# Acadesine

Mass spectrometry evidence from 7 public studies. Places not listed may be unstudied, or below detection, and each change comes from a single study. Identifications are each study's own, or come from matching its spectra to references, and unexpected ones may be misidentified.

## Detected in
- urine (Homo sapiens)	1 study
- esophagus (Homo sapiens)	1 study
- MIA PaCa-2 cells (Homo sapiens)	1 study
- hematopoietic stem and progenitor cells (Mus musculus)	1 study
- kidney (Mus musculus)	1 study

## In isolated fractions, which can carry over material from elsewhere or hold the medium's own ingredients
- cultured cells, culture medium (Eggerthella lenta)	1 study
- culture medium (Mus musculus)	1 study

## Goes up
- medium after 30 h of activated T cell culture vs blank medium at 30 h [culture medium conditioned by activated mouse OT-I CD8+ T cells vs cell culture medium without cells, incubated for 30 h]: 2.1x (n=3)
- medium after 48 h of activated T cell culture vs blank medium at 48 h [culture medium conditioned by activated mouse OT-I CD8+ T cells vs cell culture medium without cells, incubated for 48 h]: 16x (n=3)

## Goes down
- medium after 10 h of activated T cell culture vs blank medium at 10 h [culture medium conditioned by activated mouse OT-I CD8+ T cells vs cell culture medium without cells, incubated for 10 h]: 2.2x (n=3)